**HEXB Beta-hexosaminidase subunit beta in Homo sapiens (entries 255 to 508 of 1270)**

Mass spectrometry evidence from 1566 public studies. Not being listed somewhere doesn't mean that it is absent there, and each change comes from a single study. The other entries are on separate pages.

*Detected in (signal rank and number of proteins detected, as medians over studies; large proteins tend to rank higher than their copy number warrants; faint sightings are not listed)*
* ovarian carcinoma  rank 670 of 4400 (1 study)
* jejunal enterocytes  rank 790 of 6200 (1 study)
* CD8+ CAR-T cells  rank 810 of 6400 (1 study)
* brain microvascular endothelial cells  rank 710 of 4900 (5 studies, 640 to 970)
* SW1463 cells  rank 940 of 8600 (1 study)
* JHOC-5 cells  rank 840 of 6900 (2 studies, 630 to 1100)
* BT-20 cells  rank 790 of 6000 (2 studies, 530 to 1100)
* gastric tumor stroma  rank 400 of 1500 (1 study)
* cerebral organoids  rank 770 of 5700 (8 studies, middle half 590 to 1000)
* SNU-387 cells  rank 810 of 6300 (2 studies, 440 to 1200)
* THP-1 macrophages  rank 640 of 4000 (10 studies, middle half 560 to 940)
* SK-HEP-1 cells  rank 620 of 3600 (1 study)
* temporal artery  rank 670 of 4200 (1 study)
* tear fluid and conjunctival cells  rank 340 of 1100 (1 study)
* adipocytes  rank 570 of 3000 (1 study)
* meibomian gland carcinoma cells  rank 640 of 3800 (1 study)
* skin fibroblasts  rank 650 of 3900 (10 studies, middle half 390 to 1000)
* granulosa cells  rank 660 of 4000 (4 studies, 550 to 750)
* placenta  rank 420 of 1600 (3 studies, 260 to 880)
* urine  rank 340 of 1100 (11 studies, middle half 280 to 380)
* acute myeloid leukemia cells  rank 690 of 4300 (1 study)
* HBEC3-KT cells  rank 720 of 4600 (1 study)
* A431 cells  rank 820 of 6200 (4 studies, 360 to 1400)
* bile  rank 470 of 2000 (2 studies, 420 to 530)
* CD34+ hematopoietic stem/progenitor cells  rank 880 of 7000 (1 study)
* lymphoma cell lines  rank 1000 of 9100 (1 study)
* mobilized peripheral blood CD34+ cells  rank 970 of 8300 (1 study)
* SK-N-SH cells  rank 610 of 3300 (1 study)
* bronchial epithelial cells (Homo sapiens with Severe acute respiratory syndrome coronavirus 2)  rank 780 of 5400 (1 study)
* kidney cortex  rank 730 of 4600 (2 studies, 690 to 780)
* Hep3B2.1-7 cells  rank 870 of 6600 (1 study)
* Ishikawa cells  rank 790 of 5400 (2 studies, 650 to 920)
* MIA PaCa-2 cells  rank 770 of 5100 (13 studies, middle half 670 to 1100)
* SF188 cells  rank 570 of 2800 (1 study)
* SUM159PT cells  rank 810 of 5600 (6 studies, 280 to 1900)
* Caco-2 cells (Homo sapiens with Severe acute respiratory syndrome coronavirus 2)  rank 780 of 5100 (4 studies, 560 to 830)
* fibroblasts (Homo sapiens with human cytomegalovirus)  rank 890 of 6600 (1 study)
* pancreatic stellate cells  rank 570 of 2600 (2 studies, 510 to 620)
* endothelial cells  rank 730 of 4300 (1 study)
* bronchoalveolar lavage fluid  rank 480 of 1900 (4 studies, 140 to 930)
* HT-29 cells  rank 940 of 7100 (6 studies, 730 to 2100)
* HGEK-16 gingival keratinocytes (Homo sapiens with Aggregatibacter aphrophilus)  rank 640 of 3300 (1 study)
* SK-N-SH cells (Homo sapiens with Severe acute respiratory syndrome coronavirus 2)  rank 760 of 4600 (1 study)
* MelJuSo cells  rank 790 of 5000 (2 studies, 580 to 1000)
* gingival epithelial cells  rank 380 of 1100 (1 study)
* LS174T cells  rank 770 of 4700 (2 studies, 640 to 900)
* lung tumor  rank 770 of 4700 (5 studies, 760 to 1400)
* HepaRG cells  rank 530 of 2200 (3 studies, 180 to 740)
* HCA2 fibroblasts  rank 500 of 2000 (1 study)
* KM12C cells  rank 930 of 6800 (1 study)
* sonicate fluid  rank 490 of 1900 (2 studies, 450 to 530)
* ML-2 cells  rank 860 of 5800 (1 study)
* dentate gyrus  rank 790 of 4900 (1 study)
* adrenal gland  rank 900 of 6300 (3 studies, 800 to 1300)
* bone marrow plasma cells  rank 800 of 4900 (2 studies, 520 to 1100)
* T-REx-293 cells  rank 960 of 7100 (2 studies, 850 to 1100)
* lens capsule  rank 300 of 680 (2 studies, 280 to 310)
* MM6 cells  rank 880 of 5900 (1 study)
* SW480 cells  rank 940 of 6700 (8 studies, middle half 740 to 1100)
* glioblastoma cells  rank 920 of 6400 (5 studies, 170 to 1200)
* UPMM3 cells  rank 660 of 3200 (1 study)
* aortic valve  rank 720 of 3800 (1 study)
* lung  rank 660 of 3200 (10 studies, middle half 530 to 840)
* HGEK-16 gingival keratinocytes (Homo sapiens with Aggregatibacter actinomycetemcomitans)  rank 670 of 3300 (1 study)
* HFFF-TERT fibroblasts (Homo sapiens with human cytomegalovirus)  rank 880 of 5800 (1 study)
* bone marrow stromal cells  rank 620 of 2800 (2 studies, 560 to 670)
* AC16 cells  rank 940 of 6500 (2 studies, 550 to 1300)
* THP-1 macrophages (Homo sapiens with Vaccinia virus)  rank 990 of 7200 (1 study)
* menstrual blood-derived mesenchymal stem cells  rank 420 of 1300 (1 study)
* GSC456 glioblastoma stem cells  rank 980 of 7000 (1 study)
* HPNE cells  rank 820 of 4900 (1 study)
* KYSE-270 cells  rank 1100 of 8300 (1 study)
* dermal lymphatic endothelial cells  rank 800 of 4600 (1 study)
* blood neutrophils  rank 700 of 3500 (10 studies, middle half 580 to 890)
* Huh7 cells  rank 1000 of 7300 (10 studies, middle half 730 to 1700)
* epidermis  rank 380 of 1000 (3 studies, 350 to 1400)
* intestinal organoid monolayers (Homo sapiens with microbial community)  rank 950 of 6300 (1 study)
* colon  rank 780 of 4300 (9 studies, middle half 700 to 830)
* Huh7 cells (Homo sapiens with Severe acute respiratory syndrome coronavirus 2)  rank 920 of 5900 (2 studies, 870 to 960)
* 2102Ep cells  rank 680 of 3200 (1 study)
* BT-474 cells  rank 920 of 5800 (4 studies, 310 to 1200)
* HepG2 cells  rank 920 of 5800 (21 studies, middle half 750 to 1400)
* ovarian tumor  rank 1000 of 7300 (3 studies, 680 to 1500)
* WM-266-4 cells  rank 600 of 2500 (1 study)
* MOLM-13 cells  rank 840 of 4800 (4 studies, 750 to 940)
* saliva  rank 340 of 780 (8 studies, middle half 260 to 360)
* luminal progenitor cells  rank 930 of 5800 (1 study)
* HSMM-C3 cells  rank 780 of 4100 (1 study)
* THP-1 cells (Homo sapiens with Semliki Forest virus)  rank 860 of 4900 (1 study)
* skin  rank 610 of 2400 (12 studies, middle half 490 to 740)
* GP2d cells  rank 970 of 6200 (1 study)
* nasal mucosa  rank 780 of 4000 (1 study)
* CD4+ CAR-T cells  rank 880 of 5100 (1 study)
* colorectal adenoma  rank 890 of 5200 (2 studies, 850 to 940)
* H226 cells  rank 690 of 3100 (1 study)
* uterine fluid  rank 610 of 2400 (1 study)
* bone marrow stromal stem cells  rank 750 of 3700 (1 study)
* breast  rank 810 of 4200 (4 studies, 420 to 980)
* 293T cells (Homo sapiens with Severe acute respiratory syndrome coronavirus 2)  rank 1100 of 7600 (1 study)
* iPSC-derived cardiomyocytes  rank 850 of 4600 (8 studies, middle half 590 to 1400)
* SKOV3-IP1 cells  rank 990 of 6300 (1 study)
* KGN cells  rank 800 of 4100 (3 studies, 620 to 810)
* PNT1A cells  rank 910 of 5300 (1 study)
* ovarian clear cell carcinoma cells  rank 980 of 6100 (1 study)
* trophectoderm stem cells  rank 690 of 3000 (1 study)
* prostate tumor xenograft  rank 490 of 1500 (1 study)
* CD34+ bone marrow cells  rank 810 of 4100 (1 study)
* MCF7 cells  rank 840 of 4400 (34 studies, middle half 640 to 1100)
* carotid atherosclerotic plaque  rank 700 of 3000 (2 studies, 370 to 1000)
* HCT-15 cells  rank 970 of 5900 (2 studies, 280 to 1700)
* pheochromocytoma cells  rank 770 of 3600 (1 study)
* occipital artery  rank 820 of 4200 (1 study)
* ES-2 cells  rank 890 of 4800 (1 study)
* alveolar type 2 epithelial cells  rank 650 of 2600 (1 study)
* kidney  rank 710 of 3100 (8 studies, middle half 660 to 830)
* LGG275 astrocytoma cells  rank 940 of 5300 (1 study)
* cerebrospinal fluid  rank 370 of 820 (22 studies, middle half 290 to 440)
* A2780 cells  rank 1100 of 7300 (3 studies, 1000 to 1300)
* AMO-1 cells  rank 810 of 3900 (2 studies, 620 to 1000)
* neutrophils  rank 700 of 2900 (5 studies, 340 to 890)
* Panc-1 cells  rank 950 of 5300 (9 studies, middle half 490 to 1100)
* THP-1 cells  rank 870 of 4400 (19 studies, middle half 630 to 1100)
* SK-N-SH cells (Homo sapiens with Japanese encephalitis virus)  rank 740 of 3200 (1 study)
* OCI cells  rank 700 of 2900 (1 study)
* RERF-LC-KJ cells  rank 750 of 3300 (1 study)
* LNCaP AI cells  rank 1100 of 6700 (1 study)
* brainstem organoids  rank 720 of 3000 (1 study)
* pancreatic islets  rank 900 of 4700 (3 studies, 850 to 1300)
* T24 cells  rank 870 of 4400 (4 studies, 700 to 1000)
* N/TERT keratinocytes  rank 900 of 4700 (1 study)
* GAMG cells  rank 1100 of 7000 (2 studies, 870 to 1300)
* embryoid bodies  rank 1100 of 7200 (1 study)
* glioblastoma stem cells  rank 720 of 2900 (2 studies, 690 to 750)
* HCC1937 cells  rank 850 of 4100 (1 study)
* small airway  rank 680 of 2600 (1 study)
* OCI-AML2 cells  rank 970 of 5200 (2 studies, 960 to 970)
* peripheral blood mononuclear cells  rank 1000 of 5900 (5 studies, 400 to 1900)
* RCC4 cells  rank 1100 of 6300 (1 study)
* cultured adipocytes  rank 1000 of 6000 (1 study)
* 1BR3-hTERT cells  rank 1200 of 7400 (1 study)
* SK-MEL-239 cells  rank 920 of 4700 (1 study)
* pancreatic ductal adenocarcinoma xenograft (Homo sapiens with Mus musculus)  rank 710 of 2800 (1 study)
* glioblastoma tumor  rank 750 of 3100 (1 study)
* sputum  rank 580 of 1800 (3 studies, 340 to 800)
* SK-N-SH cells (Homo sapiens with West Nile virus)  rank 760 of 3200 (1 study)
* interventricular septum  rank 990 of 5400 (1 study)
* mitral valve  rank 740 of 3000 (1 study)
* OE33 cells  rank 920 of 4600 (2 studies, 900 to 930)
* iris  rank 720 of 2800 (1 study)
* H460 cells  rank 940 of 4800 (2 studies, 740 to 1100)
* NB1 cells  rank 1200 of 8300 (2 studies, 1200 to 1300)
* hTERT RPE-1 cells  rank 1200 of 7100 (3 studies, 1100 to 1200)
* HGEK-16 gingival keratinocytes  rank 760 of 3100 (1 study)
* DLD-1 cells  rank 850 of 3800 (9 studies, middle half 790 to 1000)
* EBC-1 cells  rank 980 of 5000 (2 studies, 950 to 1000)
* TEX cells  rank 1100 of 6800 (1 study)
* A549 cells  rank 1100 of 6200 (29 studies, middle half 860 to 1300)
* SQ20B cells  rank 790 of 3200 (1 study)
* PEO1 cells  rank 1100 of 6300 (1 study)
* adrenal medulla  rank 690 of 2400 (1 study)
* BT-549 cells  rank 1100 of 5900 (4 studies, 370 to 1900)
* ABC-1 cells  rank 810 of 3300 (1 study)
* A549-hACE2 cells  rank 1200 of 6700 (1 study)
* honeycomb cyst airway  rank 840 of 3500 (1 study)
* AML cells  rank 1100 of 5800 (4 studies, 400 to 1400)
* SKM-1 cells  rank 1100 of 6000 (1 study)
* myoblasts (Homo sapiens with Zika virus)  rank 820 of 3300 (1 study)
* jejunal mucosa  rank 1100 of 6400 (1 study)
* THP-1 cells (Homo sapiens with Mycobacterium marinum)  rank 790 of 3100 (1 study)
* CHME3 cells  rank 880 of 3800 (1 study)
* tubulointerstitium  rank 520 of 1300 (1 study)
* C3A cells  rank 850 of 3400 (1 study)
* kidney tubulointerstitium  rank 1200 of 6800 (1 study)
* osteosarcoma cells  rank 1200 of 7100 (1 study)
* vertebra bone marrow  rank 1100 of 5400 (1 study)
* bone marrow leukemic blasts  rank 680 of 2200 (1 study)
* iPSC-derived dopaminergic neurons  rank 1400 of 8800 (1 study)
* pancreatic stroma  rank 650 of 2000 (1 study)
* synovial membrane  rank 1200 of 7000 (1 study)
* HGEK-16 gingival keratinocytes (Homo sapiens with Aggregatibacter aphrophilus with Aggregatibacter actinomycetemcomitans)  rank 850 of 3300 (1 study)
* hepatocyte spheroids  rank 830 of 3200 (3 studies, 830 to 840)
* bladder cancer cell lines  rank 1000 of 4900 (1 study)
* exocrine pancreas  rank 1100 of 5800 (2 studies, 920 to 1300)
* heart left ventricle  rank 970 of 4300 (4 studies, 710 to 1200)
* A549 cells (Homo sapiens with Influenza A virus)  rank 1200 of 7100 (4 studies, 760 to 1700)
* K029A cells  rank 1200 of 6600 (1 study)
* 2-cell embryo  rank 1200 of 6100 (1 study)
* HCT116 cells  rank 1100 of 5300 (33 studies, middle half 860 to 1300)
* BLM cells  rank 1300 of 7700 (1 study)
* blood  rank 870 of 3400 (1 study)
* pelvis bone marrow  rank 1100 of 5500 (1 study)
* cancer cell lines  rank 1200 of 6900 (2 studies, 1000 to 1500)
* bronchial epithelial cells  rank 1000 of 4600 (2 studies, 660 to 1400)
* primary hepatocytes  rank 1100 of 5400 (2 studies, 870 to 1300)
* DKFZ-BT40 cells  rank 1100 of 5600 (1 study)
* CD8+ T cells  rank 770 of 2600 (3 studies, 440 to 1600)
* A549-hACE2 cells (Homo sapiens with Severe acute respiratory syndrome coronavirus 2)  rank 1200 of 6700 (1 study)
* H1975 cells  rank 830 of 3000 (1 study)
* cortical organoids  rank 1100 of 4800 (5 studies, 420 to 1500)
* PL-21 cells  rank 1200 of 5700 (1 study)
* iPSC-derived neural cells  rank 1400 of 8300 (1 study)
* infrarenal aorta  rank 740 of 2300 (1 study)
* MKN cells  rank 720 of 2200 (1 study)
* LN-229 cells  rank 820 of 2900 (1 study)
* MEG-01 cells  rank 1300 of 7300 (2 studies, 660 to 2000)
* stem cell-derived cardiomyocyte aggregates  rank 970 of 4000 (1 study)
* UPMD2 cells  rank 860 of 3200 (1 study)
* OCI-AML5 cells  rank 1200 of 5900 (1 study)
* embryonic stem cells  rank 1300 of 7100 (6 studies, 760 to 1600)
* intestine  rank 760 of 2400 (2 studies, 570 to 940)
* mesangial cells  rank 1300 of 6800 (1 study)
* DAOY cells  rank 1200 of 5900 (2 studies, 1100 to 1300)
* mural thrombus  rank 650 of 1700 (1 study)
* HEK293 Flp-In cells  rank 1400 of 8400 (1 study)
* dermal microvascular endothelial cells  rank 1300 of 6700 (2 studies, 660 to 1900)
* VL-17A cells  rank 1200 of 6100 (1 study)
* anterior lens capsule  rank 1200 of 5500 (1 study)
* MCF10A cells  rank 1100 of 4500 (10 studies, middle half 960 to 1300)
* oocytes  rank 690 of 1900 (1 study)
* colon cancer cells  rank 1200 of 6100 (1 study)
* SW620 cells  rank 1300 of 6500 (5 studies, 850 to 1700)
* Panc 10.05 cells  rank 1200 of 5500 (1 study)
* NCI-H2030 cells  rank 1200 of 5600 (2 studies, 790 to 1600)
* A375 cells  rank 1200 of 5800 (15 studies, middle half 860 to 1400)
* A-498 cells  rank 1200 of 5300 (2 studies, 540 to 1800)
* induced pluripotent stem cells  rank 1300 of 7000 (20 studies, middle half 1200 to 1900)
* MV4-11 cells  rank 1300 of 6300 (6 studies, 860 to 2400)
* AsPC-1 cells  rank 1000 of 4000 (3 studies, 720 to 1300)
* astrocytes  rank 1000 of 4000 (3 studies, 320 to 1800)
* HEK293 cells  rank 1200 of 5900 (49 studies, middle half 780 to 1500)
* Capan-2 cells  rank 790 of 2400 (3 studies, 460 to 1300)
* cytotrophoblast progenitor cells  rank 870 of 2900 (1 study)
* ileum  rank 960 of 3500 (1 study)
* mature scar  rank 610 of 1400 (1 study)
* EOL-1 cells  rank 1200 of 5900 (1 study)
* fibroblastic foci  rank 720 of 2000 (2 studies, 710 to 730)
* KG-1 cells  rank 1300 of 6000 (1 study)
* RPTEC/TERT1 cells  rank 940 of 3300 (2 studies, 870 to 1000)
* hCMEC/D3 cells  rank 1200 of 5500 (2 studies)
* MDA-MB-435 cells  rank 730 of 2000 (1 study)
* thoracic aorta  rank 1300 of 6800 (1 study)
* Flp-In T-REx 293 cells  rank 1500 of 8300 (1 study)
* HPAF-II cells  rank 850 of 2700 (3 studies, 460 to 1100)
* liver  rank 1100 of 4700 (21 studies, middle half 980 to 1300)
* NUGC cells  rank 780 of 2200 (1 study)
* myotubes  rank 830 of 2500 (3 studies, 570 to 1100)
* MDA-MB-468 cells  rank 1200 of 5600 (5 studies, 780 to 1500)
* neural stem cells  rank 1500 of 8400 (2 studies, 1300 to 1800)
* head and neck squamous cell carcinoma tumor  rank 1600 of 9200 (1 study)
* CaOV3 cells  rank 1200 of 5000 (1 study)
* SK-MEL-147 cells  rank 1500 of 8000 (1 study)
* K562 cells  rank 1300 of 5900 (23 studies, middle half 1000 to 1700)
* CD3+ T cells  rank 930 of 3100 (1 study)
* breast tumor  rank 1000 of 3700 (8 studies, middle half 860 to 1500)